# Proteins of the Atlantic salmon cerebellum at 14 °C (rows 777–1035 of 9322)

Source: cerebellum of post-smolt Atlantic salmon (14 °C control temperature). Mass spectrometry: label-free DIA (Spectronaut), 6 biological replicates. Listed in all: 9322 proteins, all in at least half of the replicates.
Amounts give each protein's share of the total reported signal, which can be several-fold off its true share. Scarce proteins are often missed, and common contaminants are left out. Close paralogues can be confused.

inositol-3-phosphate synthase (INO1A): 160 ppm; Cell surface glycoprotein MUC18-like isoform X1 (LOC106603454): 160 ppm; Acidic leucine-rich nuclear phosphoprotein 32 family member (LOC106588334): 160 ppm; Beta-adducin isoform X1 (addb): 160 ppm; Interleukin enhancer-binding factor 3 homolog isoform X1 (LOC106601349): 160 ppm; Alpha-1-antitrypsin homolog (LOC106608112): 160 ppm; Purine nucleoside phosphorylase (LOC106562242): 160 ppm; Neurofilament light polypeptide-like (LOC106566461): 160 ppm; Transformer-2 protein homolog alpha-like (LOC106570531): 160 ppm; 2-oxoisovalerate dehydrogenase subunit alpha (bckdha): 160 ppm; creatine kinase (LOC106561094): 160 ppm; Pre-mRNA-processing factor 19 (LOC106602585): 160 ppm; Disks large-associated protein 1-like isoform X1 (LOC106590111): 160 ppm; Glycine--tRNA ligase (gars): 160 ppm; Cytochrome b-c1 complex subunit 2, mitochondrial-like (LOC106601733): 160 ppm; Cell adhesion molecule 1-like isoform X1 (LOC106567730): 160 ppm; phenylalanine--tRNA ligase (LOC106601350): 160 ppm; Secretory carrier-associated membrane protein (scamp5): 160 ppm; Guanine nucleotide-binding protein subunit beta-4 (LOC106574143): 160 ppm; Fatty acid synthase (LOC106589612): 160 ppm; Ras-related protein ORAB-1-like (LOC106605576): 150 ppm; Citrate synthase (LOC106567176): 150 ppm; Scaffold attachment factor B2-like isoform X1 (LOC106573542): 150 ppm.
Glyoxalase domain-containing protein 4-like (LOC106612786): 150 ppm; cAMP-dependent protein kinase type II-alpha regulatory subunit-like isoform X1 (LOC106566777): 150 ppm; Ubiquitin-like modifier-activating enzyme 1 (LOC106572961): 150 ppm; Leucine-rich PPR motif-containing protein, mitochondrial (lrpprc): 150 ppm; 5-nucleotidase domain-containing protein 1 (NT5D1): 150 ppm; Dematin (DEMA): 150 ppm; 40S ribosomal protein S13 (LOC106561079): 150 ppm; Serine/arginine-rich splicing factor 7-like isoform X2 (LOC106603690): 150 ppm; Proteasome subunit beta (LOC106584215): 150 ppm; Basal cell adhesion molecule-like isoform X1 (LOC106577531): 150 ppm; Neuronal growth regulator 1 isoform X1 (negr1): 150 ppm; NADH dehydrogenase [ubiquinone] 1 beta subcomplex subunit 11, mitochondrial (NDUBB): 150 ppm; AMP deaminase (LOC106583055): 150 ppm; Clathrin heavy chain (LOC106567969): 150 ppm; Cyclin-dependent-like kinase 5 (LOC106599847): 150 ppm; Protein quaking-A isoform X1 (LOC106561796): 150 ppm; Serine/arginine-rich splicing factor 7-like isoform X1 (LOC106580853): 150 ppm; cAMP-dependent protein kinase (LOC106569146): 150 ppm; Alanine--tRNA ligase (SYAC): 150 ppm; Synaptotagmin (LOC106572421): 150 ppm; Glutaredoxin-1 isoform X1 (glrx): 150 ppm; Brevican core protein-like isoform X1 (LOC106605320): 150 ppm; Enoyl-CoA delta isomerase 1, mitochondrial-like isoform X1 (LOC106596253): 150 ppm.
Vacuolar protein sorting-associated protein 35 (vps35): 150 ppm; Protein kinase C (LOC106595901): 150 ppm; Succinate dehydrogenase [ubiquinone] flavoprotein subunit, mitochondrial (sdha): 150 ppm; Splicing factor, arginine/serine-rich 9 (SFRS9): 150 ppm; Prolyl endopeptidase (LOC106607556): 150 ppm; NADH dehydrogenase [ubiquinone] 1 beta subcomplex subunit 9 (ndufb9): 150 ppm; Disks large homolog 1 isoform X1 (dlg1): 150 ppm; Inositol 1,4,5-trisphosphate receptor (LOC106582863): 150 ppm; Cytochrome c oxidase subunit NDUFA4-like (NDUA4): 150 ppm; glutaminase (LOC106575215): 150 ppm; NADH dehydrogenase [ubiquinone] 1 alpha subcomplex subunit 6 (NDUA6): 150 ppm; Cytosolic acyl coenzyme A thioester hydrolase (acot7): 150 ppm; Crk-like protein (LOC106566436): 150 ppm; Methionine adenosyltransferase 2 subunit beta (mat2b): 150 ppm; methylcrotonoyl-CoA carboxylase (MCCC2): 150 ppm; Ubiquitin-conjugating enzyme E2 L3 (UB2L3): 150 ppm; Methylcrotonoyl-CoA carboxylase subunit alpha, mitochondrial-like (LOC106613934): 150 ppm; Acidic leucine-rich nuclear phosphoprotein 32 family member (LOC106562701): 150 ppm; Retinoschisin-like isoform X1 (LOC106572464): 150 ppm; Reticulon (rtn10): 150 ppm; L-lactate dehydrogenase (ldha): 150 ppm; 40S ribosomal protein S12 (rps12): 150 ppm; Membrane-bound transcription factor site-1 protease-like isoform X1 (LOC106560820): 150 ppm.
Gamma-soluble NSF attachment protein-like (LOC106596619): 150 ppm; Myosin-10-like isoform X1 (LOC106601199): 150 ppm; Ras-related protein Rab-3 (LOC106601190): 150 ppm; Neuronal cell adhesion molecule-like (LOC106576674): 150 ppm; Neurofilament light polypeptide-like (LOC106563330): 150 ppm; Heterogeneous nuclear ribonucleoprotein K (LOC106562047): 150 ppm; Cleavage and polyadenylation specificity factor subunit 6 (cpsf6): 140 ppm; Aldehyde dehydrogenase, mitochondrial (ALDH2): 140 ppm; Xaa-Pro aminopeptidase 1 (XPP1): 140 ppm; Cytochrome c oxidase subunit 5A, mitochondrial (LOC106562120): 140 ppm; Rho GTPase-activating protein 1-like (LOC106587119): 140 ppm; Clathrin coat assembly protein AP180-like isoform X1 (LOC106605045): 140 ppm; Hydroxysteroid dehydrogenase-like protein 2 isoform X1 (hsdl2): 140 ppm; H(+)-transporting two-sector ATPase (LOC106579446): 140 ppm; Aspartate--tRNA ligase, cytoplasmic (SYDC): 140 ppm; Structural maintenance of chromosomes protein (LOC106564479): 140 ppm; Ras-related protein Rab-11B-like (LOC106573573): 140 ppm; Poly(U)-binding-splicing factor PUF60-like isoform X1 (LOC106590178): 140 ppm; Nebulette (nebl): 140 ppm; Inositol polyphosphate 1-phosphatase (INPP): 140 ppm; Apolipoprotein A-I (APOA1): 140 ppm; Dihydropyrimidinase-related protein 2-like (LOC106592070): 140 ppm; Endothelin-converting enzyme 2-like isoform X1 (LOC106562910): 140 ppm.
NADH dehydrogenase [ubiquinone] 1 alpha subcomplex subunit 7 (ndufa7): 140 ppm; Phosphate carrier protein, mitochondrial (LOC106561671): 140 ppm; Ras-related protein Rab-18-like (LOC106590026): 140 ppm; Polypyrimidine tract-binding protein 2 isoform X1 (ptbp2): 140 ppm; Copine-5-like isoform X1 (LOC106582685): 140 ppm; Endophilin-B2 isoform X1 (sh3glb2): 140 ppm; Hydroxymethylglutaryl-CoA synthase (LOC106571543): 140 ppm; Spermidine synthase (srm): 140 ppm; Bifunctional purine biosynthesis protein ATIC (PUR9): 140 ppm; Galectin (LEG): 140 ppm; Drebrin-like isoform X1 (LOC106568007): 140 ppm; Inositol-1-monophosphatase (impa1.3): 140 ppm; Cytochrome b-c1 complex subunit 8 (QCR8): 140 ppm; Cofilin 2 (cf12): 140 ppm; Synaptic vesicle glycoprotein 2A-like (LOC106570185): 140 ppm; asparagine--tRNA ligase (SYNC): 140 ppm; Calnexin-like isoform X1 (LOC106591956): 140 ppm; Eukaryotic translation initiation factor 3 subunit B (LOC106593905): 140 ppm; ADP-ribosylation factor-like protein 8A (LOC106565109): 140 ppm; Proteasome subunit alpha type (PSA3): 140 ppm; Synaptotagmin-7-like (LOC106562326): 140 ppm; Synapsin-2-like (LOC106566755): 140 ppm; 2',3'-cyclic-nucleotide 3'-phosphodiesterase (LOC106601016): 140 ppm.
L-lactate dehydrogenase (LOC106573069): 140 ppm; Ras-related protein Rab-1B (LOC106608583): 140 ppm; Cytochrome c (LOC106582467): 140 ppm; F-box/LRR-repeat protein 16 (fbxl16): 140 ppm; Proteasome subunit alpha type (psma1): 140 ppm; Oxidation resistance protein 1 (LOC100194674): 140 ppm; Serine/threonine-protein phosphatase (LOC106580517): 140 ppm; Tenascin-like isoform X1 (LOC106580533): 140 ppm; Splicing factor U2AF 35 kDa subunit isoform X1 (LOC106582147): 140 ppm; phosphoglucomutase (alpha-D-glucose-1,6-bisphosphate-dependent) (LOC106560477): 140 ppm; Nucleolin (ncl): 140 ppm; Tubulin alpha chain (LOC106561410): 130 ppm; Rho-related GTP-binding protein RhoC (RHOC): 130 ppm; Kinesin light chain (klc4): 130 ppm; Succinate-semialdehyde dehydrogenase (SSDH): 130 ppm; Very-long-chain 3-oxoacyl-CoA reductase-B-like (LOC106562710): 130 ppm; Chromobox protein homolog 5-like (LOC106567067): 130 ppm; Eukaryotic translation initiation factor 3 subunit F (LOC106569576): 130 ppm; Neurofilament medium polypeptide-like (LOC106566148): 130 ppm; Calcium-transporting ATPase (atp2b2): 130 ppm; histidine--tRNA ligase (LOC106611772): 130 ppm; Drebrin-like isoform X1 (LOC106603483): 130 ppm; Dual specificity mitogen-activated protein kinase kinase 2 (LOC106613775): 130 ppm.
Vesicle-associated membrane protein 2-like (LOC106570163): 130 ppm; Squamous cell carcinoma antigen recognized by T-cells 3 isoform X1 (sart3): 130 ppm; Syntaxin-binding protein 6 isoform X1 (stxb6): 130 ppm; V-type proton ATPase subunit H-like (LOC106596026): 130 ppm; 26S proteasome non-ATPase regulatory subunit 1 (psmd1): 130 ppm; Splicing factor 3B subunit 3 (sf3b3): 130 ppm; Receptor expression-enhancing protein (REEP5): 130 ppm; Serine/threonine-protein phosphatase (LOC106571634): 130 ppm; Transcriptional activator protein Pur-beta-like (LOC106570810): 130 ppm; NADH dehydrogenase [ubiquinone] 1 beta subcomplex subunit 7 (LOC106591659): 130 ppm; Profilin (LOC106568739): 130 ppm; Cytochrome c oxidase subunit 5B, mitochondrial (COX5B): 130 ppm; RNA-binding protein Musashi homolog 2-like isoform X1 (LOC106613081): 130 ppm; Proteasome subunit beta (psmb3): 130 ppm; 60S acidic ribosomal protein P1 (RLA1): 130 ppm; FACT complex subunit (LOC106608973): 130 ppm; non-specific serine/threonine protein kinase (LOC106581221): 130 ppm, found in 5 of 6; Cytochrome b-c1 complex subunit 10 (QCR10): 130 ppm; Cerebellin-1-like (LOC106577932): 130 ppm; proton-translocating NAD(P)(+) transhydrogenase (LOC106562504): 130 ppm; Glutamate decarboxylase 1 (gad1): 130 ppm; Homer protein homolog 3-like isoform X1 (LOC106568943): 130 ppm; Probable aminopeptidase NPEPL1 (PEPL1): 130 ppm.
UTP--glucose-1-phosphate uridylyltransferase (ugpa): 130 ppm; Calcium-transporting ATPase (LOC106583499): 130 ppm; Sialic acid synthase (SIAS): 130 ppm; DmX-like protein 2 (LOC100286620): 130 ppm; Lissencephaly-1 homolog A (pafah1b1-1): 130 ppm; Serine hydroxymethyltransferase (shmt2): 130 ppm; Uncharacterized protein (LOC106569970): 130 ppm; Adipocyte plasma membrane-associated protein (apmap): 130 ppm; Clathrin coat assembly protein AP180-like isoform X1 (LOC106583925): 130 ppm; Brain-specific angiogenesis inhibitor 1-associated protein 2 (LOC106606286): 130 ppm; U6 snRNA-associated Sm-like protein LSm3 (LSM3): 130 ppm; calcium/calmodulin-dependent protein kinase (LOC100380644): 130 ppm; ATP-citrate synthase (LOC106589258): 130 ppm; Echinoderm microtubule-associated protein-like 2 isoform X1 (LOC106612693): 130 ppm; NADH dehydrogenase [ubiquinone] 1 beta subcomplex subunit 6 (NDUB6): 130 ppm; Protein kinase C and casein kinase substrate in neurons protein 1-like isoform X1 (LOC106566917): 130 ppm; oxoglutarate dehydrogenase (succinyl-transferring) (LOC106569142): 130 ppm; Endophilin-B1 (shlb2): 130 ppm; Heterogeneous nuclear ribonucleoprotein C-like isoform X1 (HNRPC): 130 ppm; Pyruvate dehydrogenase E1 component subunit alpha (LOC106563586): 130 ppm; Leucine-rich glioma-inactivated protein 1 (LGI1): 130 ppm; NADH dehydrogenase [ubiquinone] flavoprotein 1, mitochondrial (LOC106605789): 130 ppm; AP2-associated protein kinase 1-like isoform X1 (LOC106564698): 130 ppm.
Ubiquitin carboxyl-terminal hydrolase (ubp5): 120 ppm; Protein kinase C gamma type-like (LOC106594733): 120 ppm; NADH dehydrogenase [ubiquinone] 1 alpha subcomplex subunit 11 (NDUAB): 120 ppm; Spermine synthase isoform X1 (spsy): 120 ppm; Neurofascin-like isoform X1 (LOC106583506): 120 ppm; Heterogeneous nuclear ribonucleoprotein G isoform X1 (hnrpg): 120 ppm; 60S ribosomal protein L22-like isoform X1 (LOC106582975): 120 ppm; Sorting and assembly machinery component 50 homolog (SAM50): 120 ppm; Solute carrier family 12 member 5-like isoform X1 (LOC106565077): 120 ppm; hexokinase (LOC106564733): 120 ppm; Small nuclear ribonucleoprotein G (RUXG): 120 ppm; Uncharacterized protein LOC106578818 isoform X1 (LOC106578818): 120 ppm; Thimet oligopeptidase-like (LOC106613599): 120 ppm; Neuronal migration protein doublecortin-like isoform X1 (LOC106603110): 120 ppm; Tubulin polymerization-promoting protein-like (LOC106573570): 120 ppm; Cytochrome c oxidase subunit 6C (CX6C2): 120 ppm; Choline/ethanolamine kinase (chkb): 120 ppm; Eukaryotic translation initiation factor 4H (IF4H): 120 ppm; Aspartate aminotransferase (AATM): 120 ppm; Band 4.1-like protein 3 (LOC106596732): 120 ppm; Electron transfer flavoprotein subunit beta (LOC106582677): 120 ppm; N-acetyltaurine hydrolase (pter): 120 ppm; Microtubule-associated protein 1B-like (LOC106562968): 120 ppm.
28 kDa heat- and acid-stable phosphoprotein-like isoform X1 (LOC106609414): 120 ppm; 4F2 cell-surface antigen heavy chain-like (LOC106603161): 120 ppm; Cathepsin D (ctsd): 120 ppm; Alpha-2-macroglobulin-like isoform X1 (LOC106612535): 120 ppm; Dynamin-like 120 kDa protein, mitochondrial (LOC106574090): 120 ppm; GTP-binding protein Di-Ras2 (DIRA2): 120 ppm; U2 small nuclear ribonucleoprotein A'-like (LOC106587741): 120 ppm; Prion protein (LOC100136432): 120 ppm; RNA helicase (UAP56): 120 ppm; Mitochondrial import receptor subunit TOM70 (tomm70a): 120 ppm; Mitogen-activated protein kinase (mapk1): 120 ppm; Protein sel-1 homolog 1-like isoform X1 (LOC106571688): 120 ppm; Nucleophosmin (LOC106604595): 120 ppm; Peptidyl-prolyl cis-trans isomerase (PPIB): 120 ppm; TOM1-like protein 2 (LOC106593146): 120 ppm; 4-aminobutyrate aminotransferase, mitochondrial (GABT): 120 ppm; Medium-chain specific acyl-CoA dehydrogenase, mitochondrial (acadm): 120 ppm; Uncharacterized protein LOC106583398 isoform X1 (LOC106583398): 120 ppm; Contactin-associated protein-like 2 isoform X1 (LOC106578389): 120 ppm; Cystathionine gamma-lyase (LOC106573862): 120 ppm; Heterogeneous nuclear ribonucleoprotein U-like protein 1 (HNRL1): 120 ppm; 2,4-dienoyl-CoA reductase, mitochondrial (decr1): 120 ppm; glutamine--tRNA ligase (qars): 120 ppm.
Small nuclear ribonucleoprotein E (RUXE): 120 ppm; Filamin-A isoform X1 (LOC100380643): 120 ppm; Coatomer subunit alpha (copa): 120 ppm; ubiquitinyl hydrolase 1 (LOC106594924): 120 ppm; Protein CDV3 homolog (LOC100380682): 120 ppm; NADH-cytochrome b5 reductase (LOC106576319): 120 ppm; Matrin-3-like (LOC106603049): 120 ppm; Nuclear receptor-interacting protein 2-like (LOC106576286): 120 ppm; DnaJ homolog subfamily A member 2-like (LOC106561246): 120 ppm; DnaJ homolog subfamily A member 2 (DNJA2): 120 ppm; Chromobox protein homolog 3 (CBX3): 120 ppm; protein deglycase (park7): 120 ppm; Ribonucloprotein (NH2L1): 120 ppm; Alpha-synuclein-like isoform X1 (LOC106578921): 120 ppm; Neuroglobin-like (LOC106582340): 120 ppm; Up-regulated during skeletal muscle growth protein 5-like (LOC106597108): 120 ppm; LIM zinc-binding domain-containing Nebulette-like (LOC106590382): 120 ppm; Coronin (LOC106562700): 120 ppm; Ubiquitin carboxyl-terminal hydrolase (LOC106606244): 120 ppm; Serine/threonine-protein phosphatase (LOC106604405): 120 ppm; Gamma-adducin-like isoform X1 (LOC106590181): 120 ppm; S-adenosylmethionine synthase (LOC106585265): 120 ppm; Annexin (LOC106564742): 120 ppm.
Sodium channel subunit beta-2 (scn2b): 120 ppm; Proteasome subunit alpha type (LOC106571223): 120 ppm; 40S ribosomal protein S10-like isoform X1 (LOC106567293): 120 ppm; Methylmalonyl-CoA mutase, mitochondrial (mut): 120 ppm; Protein mago nashi homolog (LOC106560432): 120 ppm; Neutral alpha-glucosidase AB-like isoform X1 (LOC106612084): 110 ppm.